## Caenorhabditis elegans CELE_F20D6.11, Rieske domain-containing protein

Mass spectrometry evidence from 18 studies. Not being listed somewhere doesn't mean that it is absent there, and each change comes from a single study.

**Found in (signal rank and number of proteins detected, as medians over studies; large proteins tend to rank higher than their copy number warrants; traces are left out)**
- dauer larva | no. 460 of 3100 (1 study)
- young adult | no. 1600 of 5200 (2 studies, 990 to 2100)
- whole body | no. 1700 of 5100 (5 studies, 630 to 2300)
- whole organism | no. 1700 of 4500 (4 studies, 1600 to 2300)
- whole animal | no. 1900 of 5000 (3 studies, 1500 to 2400)
- larva | no. 1600 of 3300 (1 study)
- intestine | no. 1500 of 2100 (1 study)

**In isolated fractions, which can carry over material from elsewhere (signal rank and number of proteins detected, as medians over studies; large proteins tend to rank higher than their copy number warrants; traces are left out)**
- whole-animal lysate, insoluble fraction | no. 440 of 2700 (1 study)
- whole-animal lysate, soluble fraction | no. 860 of 4000 (1 study)

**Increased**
- adult day 10 vs adult day 1 — single whole adult Caenorhabditis elegans worms — 1.6-fold (n=10)
- daf-2(e1370) vs wild type, both at day 15 of adulthood — whole adult C. elegans worms — 2-fold (n=4)

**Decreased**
- L3 larvae (exiting dauer) vs dauer larvae — whole daf-2(e1370) mutant Caenorhabditis elegans larvae — 14-fold (n=3)
- added Sip1 vs no added chaperone — soluble fraction of lysate from non-synchronized hsp-17 deletion Caenorhabditis elegans heated at 37 °C — 1.5-fold (n=4)

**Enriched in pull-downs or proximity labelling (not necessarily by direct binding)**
- Hsp16.2 pull-down vs pre-immune serum control, at 20 °C — antiserum co-immunoprecipitations from lysate of mixed-stage Caenorhabditis elegans worms — 2.7-fold (n=3)
- Sip1 pull-down vs pre-immune serum control, at 37 °C — antiserum co-immunoprecipitations from lysate of mixed-stage Caenorhabditis elegans worms — 3-fold (n=3)

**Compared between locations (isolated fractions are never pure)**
- gonad vs intestine — Caenorhabditis elegans — 23-fold lower (n=3)